# Tc00.1047053508153.180 aspartyl aminopeptidase, Trypanosoma cruzi [Q4E673]

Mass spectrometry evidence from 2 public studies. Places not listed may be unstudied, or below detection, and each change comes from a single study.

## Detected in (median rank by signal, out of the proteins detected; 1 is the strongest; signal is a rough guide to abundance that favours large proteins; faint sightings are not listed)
cultured cells (Trypanosoma cruzi with Rattus norvegicus) | no. 360 of 3100 (1 study)
epimastigotes | no. 1500 of 7500 (1 study)
amastigotes | no. 1500 of 4700 (1 study)
cultured cells | no. 1300 of 3200 (1 study)
trypomastigotes | no. 1700 of 3400 (1 study)

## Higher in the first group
Trypanosoma cruzi Sylvio X10 metacyclic trypomastigotes purified from culture vs Trypanosoma cruzi Sylvio X10 epimastigotes from axenic culture; metacyclic trypomastigotes vs epimastigotes: 2.1-fold (n=4)
Trypanosoma cruzi Sylvio X10 amastigotes purified from infected H9-C2 cardiomyocyte cultures vs Trypanosoma cruzi Sylvio X10 epimastigotes from axenic culture; amastigotes vs epimastigotes: 8.6-fold (n=4)
Trypanosoma cruzi Sylvio X10 cell culture-derived trypomastigotes from infected H9-C2 cardiomyocyte cultures vs Trypanosoma cruzi Sylvio X10 epimastigotes from axenic culture; cell-derived trypomastigotes vs epimastigotes: 5.3-fold (n=4)